**PF3D7_1341300, 60S ribosomal protein L18-2, putative in Plasmodium falciparum**

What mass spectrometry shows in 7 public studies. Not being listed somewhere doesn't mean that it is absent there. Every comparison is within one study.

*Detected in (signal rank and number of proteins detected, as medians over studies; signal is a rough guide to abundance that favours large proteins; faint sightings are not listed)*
  cultured cells — #160 of 3500 (3 studies, 130 to 510)
  asexual blood stage (Plasmodium falciparum with Homo sapiens) — #240 of 5900 (1 study)
  stage V gametocytes — #360 of 2300 (1 study)
  cultured cells (Plasmodium falciparum with Homo sapiens) — #790 of 2500 (1 study)
  gametocytes — #1800 of 4300 (1 study)

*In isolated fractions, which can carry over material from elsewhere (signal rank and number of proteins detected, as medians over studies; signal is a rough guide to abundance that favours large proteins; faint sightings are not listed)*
  gametocytes, 35-45% sucrose fraction — #500 of 1700 (1 study)

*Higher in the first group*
  rapamycin-induced RBX1 knockout vs DMSO, harvested at 44 h — asexual blood-stage Plasmodium falciparum 3D7 RBX1-HA DiCre parasites — 1.7x (n=5)